**Protein content of human BT-20 breast cancer cells treated with control siRNA [1-202 of 8105]**

BT-20 is a triple-negative human breast carcinoma cell line of epithelial morphology. These cells were transfected with a non-targeting control siRNA as the reference for a CD44 knockdown experiment and analysed as whole-cell lysates by isobaric-tag proteomics.

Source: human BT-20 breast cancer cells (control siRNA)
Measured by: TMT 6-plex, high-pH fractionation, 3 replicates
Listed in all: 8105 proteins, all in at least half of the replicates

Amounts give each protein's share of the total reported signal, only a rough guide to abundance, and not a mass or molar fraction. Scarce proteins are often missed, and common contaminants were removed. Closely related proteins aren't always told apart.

1. PLEC, Plectin; 0.94%
2. MYH9, Myosin-9; 0.64%
3. KRT18, Keratin, type I cytoskeletal 18; 0.63%
4. AHNAK, Neuroblast differentiation-associated protein AHNAK; 0.55%
5. ACTB, Actin, cytoplasmic 1; 0.53%
6. PKM, Pyruvate kinase PKM; 0.48%
7. FLNA, Filamin-A; 0.42%
8. HSPD1, 60 kDa heat shock protein, mitochondrial; 0.37%
9. ACTN4, Alpha-actinin-4; 0.36%
10. HSP90AB1, Heat shock protein HSP 90-beta; 0.36%
11. ANXA2, Annexin A2; 0.34%
12. HSP90B1, Endoplasmin; 0.33%
13. HSPA8, Heat shock cognate 71 kDa protein; 0.33%
14. DYNC1H1, Cytoplasmic dynein 1 heavy chain 1; 0.32%
15. LMNA, Prelamin-A/C; 0.28%
16. EEF2, Elongation factor 2; 0.27%
17. SPTAN1, Spectrin alpha chain, non-erythrocytic 1; 0.27%
18. ENO1, Alpha-enolase; 0.26%
19. TUBB4B, Tubulin beta-4B chain; 0.26%
20. PRKDC, DNA-dependent protein kinase catalytic subunit; 0.26%
21. CLTC, Clathrin heavy chain 1; 0.25%
22. NCL, Nucleolin; 0.25%
23. GAPDH, Glyceraldehyde-3-phosphate dehydrogenase; 0.25%
24. FLNB, Filamin-B; 0.24%
25. PDIA3, Protein disulfide-isomerase A3; 0.24%
26. LRPPRC, Leucine-rich PPR motif-containing protein, mitochondrial; 0.24%
27. HSPA5, Endoplasmic reticulum chaperone BiP; 0.23%
28. KTN1, Kinectin; 0.23%
29. IQGAP1, Ras GTPase-activating-like protein IQGAP1; 0.23%
30. P4HB, Protein disulfide-isomerase; 0.22%
31. HNRNPA2B1, Heterogeneous nuclear ribonucleoproteins A2/B1; 0.22%
32. FASN, Fatty acid synthase; 0.22%
33. H2BC13, Histone H2B type 1-L; 0.21%
34. SPTBN1, Spectrin beta chain, non-erythrocytic 1; 0.21%
35. HSPA9, Stress-70 protein, mitochondrial; 0.21%
36. G6PD, Glucose-6-phosphate 1-dehydrogenase; 0.2%
37. H4C1, Histone H4; 0.2%
38. TUBA1C, Tubulin alpha-1C chain; 0.2%
39. CALR, Calreticulin; 0.19%
40. EPPK1, Epiplakin; 0.19%
41. DSP, Desmoplakin; 0.19%
42. HNRNPU, Heterogeneous nuclear ribonucleoprotein U; 0.17%
43. PDIA4, Protein disulfide-isomerase A4; 0.17%
44. HSPA1A, Heat shock 70 kDa protein 1A/1B; 0.17%
45. CANX, Calnexin; 0.16%
46. YWHAE, 14-3-3 protein epsilon; 0.15%
47. CES1, Liver carboxylesterase 1; 0.15%
48. RRBP1, Ribosome-binding protein 1; 0.15%
49. GOLGB1, Golgin subfamily B member 1; 0.15%
50. HNRNPC, Heterogeneous nuclear ribonucleoproteins C1/C2; 0.15%
51. SLC25A6, ADP/ATP translocase 3; 0.15%
52. PLS3, Plastin-3; 0.15%
53. HSPH1, Heat shock protein 105 kDa; 0.15%
54. HNRNPM, Heterogeneous nuclear ribonucleoprotein M; 0.15%
55. CALM2, Calmodulin; 0.15%
56. ACTN1, Alpha-actinin-1; 0.15%
57. MYO1B, Unconventional myosin-Ib; 0.15%
58. EIF4A1, Eukaryotic initiation factor 4A-I; 0.14%
59. TKT, Transketolase; 0.14%
60. TPR, Nucleoprotein TPR; 0.14%
61. CCT8, T-complex protein 1 subunit theta; 0.14%
62. EIF4G1, Eukaryotic translation initiation factor 4 gamma 1; 0.14%
63. PPL, Periplakin; 0.14%
64. HYOU1, Hypoxia up-regulated protein 1; 0.14%
65. PRDX1, Peroxiredoxin-1; 0.14%
66. NUMA1, Nuclear mitotic apparatus protein 1; 0.14%
67. ATP5F1A, ATP synthase F(1) complex subunit alpha, mitochondrial; 0.14%
68. IDH2, Isocitrate dehydrogenase [NADP], mitochondrial; 0.13%
69. DHX9, ATP-dependent RNA helicase A; 0.13%
70. VCL, Vinculin; 0.13%
71. VDAC1, Non-selective voltage-gated ion channel VDAC1; 0.13%
72. NPM1, Nucleophosmin; 0.13%
73. CAST, Calpastatin; 0.13%
74. RANBP2, E3 SUMO-protein ligase RanBP2; 0.13%
75. EZR, Ezrin; 0.13%
76. SYNE2, Nesprin-2; 0.13%
77. HSPE1, 10 kDa heat shock protein, mitochondrial; 0.12%
78. AARS1, Alanine--tRNA ligase, cytoplasmic; 0.12%
79. RPS27A, Ubiquitin-ribosomal protein eS31 fusion protein; 0.12%
80. TOP1, DNA topoisomerase 1; 0.12%
81. LMNB1, Lamin-B1; 0.12%
82. MYH10, Myosin-10; 0.12%
83. VCP, Transitional endoplasmic reticulum ATPase; 0.12%
84. EPRS1, Bifunctional glutamate/proline--tRNA ligase; 0.12%
85. MDH2, Malate dehydrogenase, mitochondrial; 0.12%
86. HADHA, Trifunctional enzyme subunit alpha, mitochondrial; 0.11%
87. SNRNP200, U5 small nuclear ribonucleoprotein 200 kDa helicase; 0.11%
88. CCT2, T-complex protein 1 subunit beta; 0.11%
89. ALDOA, Fructose-bisphosphate aldolase A; 0.11%
90. YWHAZ, 14-3-3 protein zeta/delta; 0.11%
91. PPIB, Peptidyl-prolyl cis-trans isomerase B; 0.11%
92. ATP2A2, Sarcoplasmic/endoplasmic reticulum calcium ATPase 2; 0.11%
93. ATP1A1, Sodium/potassium-transporting ATPase subunit alpha-1; 0.11%
94. STIP1, Stress-induced-phosphoprotein 1; 0.11%
95. XRCC6, X-ray repair cross-complementing protein 6; 0.11%
96. TOP2B, DNA topoisomerase 2-beta; 0.11%
97. HSP90AA1, Heat shock protein HSP 90-alpha; 0.11%
98. HNRNPA3, Heterogeneous nuclear ribonucleoprotein A3; 0.11%
99. RPS3A, Small ribosomal subunit protein eS1; 0.11%
100. PABPC1, Polyadenylate-binding protein 1; 0.11%
101. TLN1, Talin-1; 0.11%
102. C1QBP, Complement component 1 Q subcomponent-binding protein, mitochondrial; 0.11%
103. CTNNA1, Catenin alpha-1; 0.1%
104. PHGDH, D-3-phosphoglycerate dehydrogenase; 0.1%
105. PRPF8, Pre-mRNA-processing-splicing factor 8; 0.1%
106. IDH1, Isocitrate dehydrogenase [NADP] cytoplasmic; 0.1%
107. TARS1, Threonine--tRNA ligase 1, cytoplasmic; 0.1%
108. H1-2, Histone H1.2; 0.1%
109. CCT5, T-complex protein 1 subunit epsilon; 0.1%
110. LCP1, Plastin-2; 0.1%
111. MKI67, Proliferation marker protein Ki-67; 0.1%
112. IMMT, MICOS complex subunit MIC60; 0.1%
113. MYO6, Unconventional myosin-VI; 0.1%
114. HNRNPK, Heterogeneous nuclear ribonucleoprotein K; 0.1%
115. TPI1, Triosephosphate isomerase; 0.099%
116. SYNCRIP, Heterogeneous nuclear ribonucleoprotein Q; 0.099%
117. HNRNPD, Heterogeneous nuclear ribonucleoprotein D0; 0.099%
118. GOT2, Aspartate aminotransferase, mitochondrial; 0.098%
119. ITPR3, Inositol 1,4,5-trisphosphate-gated calcium channel ITPR3; 0.098%
120. HSPA4, Heat shock 70 kDa protein 4; 0.098%
121. HNRNPA1, Heterogeneous nuclear ribonucleoprotein A1; 0.098%
122. UBA1, Ubiquitin-like modifier-activating enzyme 1; 0.097%
123. NME1-NME2, Nucleoside diphosphate kinase; 0.097%
124. TPM4, Tropomyosin alpha-4 chain; 0.096%
125. SND1, Staphylococcal nuclease domain-containing protein 1; 0.096%
126. DDX17, Probable ATP-dependent RNA helicase DDX17; 0.095%
127. ACADVL, Very long-chain specific acyl-CoA dehydrogenase, mitochondrial; 0.095%
128. PPIA, Peptidyl-prolyl cis-trans isomerase A; 0.095%
129. PARP1, Poly [ADP-ribose] polymerase 1; 0.095%
130. ACTA2, Actin, aortic smooth muscle; 0.094%
131. CCT3, T-complex protein 1 subunit gamma; 0.094%
132. RPS3, Small ribosomal subunit protein uS3; 0.093%
133. CALU, Calumenin; 0.093%
134. AHCY, Adenosylhomocysteinase; 0.092%
135. AKR1B10, Aldo-keto reductase family 1 member B10; 0.092%
136. TALDO1, Transaldolase; 0.092%
137. ATP5F1B, ATP synthase F(1) complex subunit beta, mitochondrial; 0.091%
138. FKBP4, Peptidyl-prolyl cis-trans isomerase FKBP4; 0.09%
139. ILF3, Interleukin enhancer-binding factor 3; 0.09%
140. SF3B1, Splicing factor 3B subunit 1; 0.089%
141. TPM3, Tropomyosin alpha-3 chain; 0.089%
142. SF3B3, Splicing factor 3B subunit 3; 0.087%
143. EGFR, Epidermal growth factor receptor; 0.086%
144. FH, Fumarate hydratase, mitochondrial; 0.086%
145. MATR3, Matrin-3; 0.086%
146. PGK1, Phosphoglycerate kinase 1; 0.084%
147. PHB2, Prohibitin-2; 0.084%
148. MYO1C, Unconventional myosin-Ic; 0.084%
149. COPA, Coatomer subunit alpha; 0.083%
150. RPLP0, Large ribosomal subunit protein uL10; 0.083%
151. HMGB1, High mobility group protein B1; 0.083%
152. TUFM, Elongation factor Tu, mitochondrial; 0.083%
153. HDLBP, Vigilin; 0.083%
154. SMC2, Structural maintenance of chromosomes protein 2; 0.083%
155. LRBA, Lipopolysaccharide-responsive and beige-like anchor protein; 0.082%
156. SSB, Lupus La protein; 0.082%
157. AP2A1, AP-2 complex subunit alpha-1; 0.081%
158. LIMA1, LIM domain and actin-binding protein 1; 0.081%
159. KARS1, Lysine--tRNA ligase; 0.081%
160. AP2B1, AP-2 complex subunit beta; 0.081%
161. POR, NADPH--cytochrome P450 reductase; 0.081%
162. EEF1G, Elongation factor 1-gamma; 0.08%
163. SDHA, Succinate dehydrogenase [ubiquinone] flavoprotein subunit, mitochondrial; 0.08%
164. SHMT2, Serine hydroxymethyltransferase, mitochondrial; 0.08%
165. CKMT1A, Creatine kinase U-type, mitochondrial; 0.08%
166. GCN1, Stalled ribosome sensor GCN1; 0.08%
167. MAP4, Microtubule-associated protein; 0.08%
168. RAD50, DNA repair protein RAD50; 0.079%
169. HSPB1, Heat shock protein beta-1; 0.079%
170. LGALS1, Galectin-1; 0.078%
171. SMC1A, Structural maintenance of chromosomes protein 1A; 0.078%
172. DDX5, Probable ATP-dependent RNA helicase DDX5; 0.078%
173. UGGT1, UDP-glucose:glycoprotein glucosyltransferase 1; 0.078%
174. CHD4, Chromodomain-helicase-DNA-binding protein 4; 0.078%
175. CCT7, T-complex protein 1 subunit eta; 0.078%
176. SFPQ, Splicing factor, proline- and glutamine-rich; 0.077%
177. EPHX1, Epoxide hydrolase 1; 0.077%
178. TOP2A, DNA topoisomerase 2-alpha; 0.076%
179. RPN1, Dolichyl-diphosphooligosaccharide--protein glycosyltransferase subunit 1; 0.076%
180. AKR1B1, Aldo-keto reductase family 1 member B1; 0.076%
181. EVPL, Envoplakin; 0.076%
182. MACF1, Microtubule-actin cross-linking factor 1, isoforms 1/2/3/4/5; 0.076%
183. HNRNPR, Heterogeneous nuclear ribonucleoprotein R; 0.075%
184. DDX1, ATP-dependent RNA helicase DDX1; 0.075%
185. DDX21, Nucleolar RNA helicase 2; 0.075%
186. KPNB1, Importin subunit beta-1; 0.075%
187. RAB1B, Ras-related protein Rab-1B; 0.075%
188. CSE1L, Exportin-2; 0.074%
189. WDR1, WD repeat-containing protein 1; 0.074%
190. KIF5B, Kinesin-1 heavy chain; 0.074%
191. LDHA, L-lactate dehydrogenase A chain; 0.074%
192. RBMX, RNA-binding motif protein, X chromosome; 0.073%
193. CAPZA1, F-actin-capping protein subunit alpha-1; 0.073%
194. KHSRP, Far upstream element-binding protein 2; 0.073%
195. NONO, Non-POU domain-containing octamer-binding protein; 0.073%
196. TCP1, T-complex protein 1 subunit alpha; 0.073%
197. TFRC, Transferrin receptor protein 1; 0.073%
198. PRRC2C, Protein PRRC2C; 0.072%
199. RAB7A, Ras-related protein Rab-7a; 0.072%
200. XRCC5, X-ray repair cross-complementing protein 5; 0.072%
201. SUPT16H, FACT complex subunit SPT16; 0.072%
202. GANAB, Neutral alpha-glucosidase AB; 0.071%

Plectin, keratin 18, epiplakin and desmoplakin are among the most abundant proteins, reflecting an epithelial cytoskeleton. Liver carboxylesterase 1 also ranks fairly high in these cells.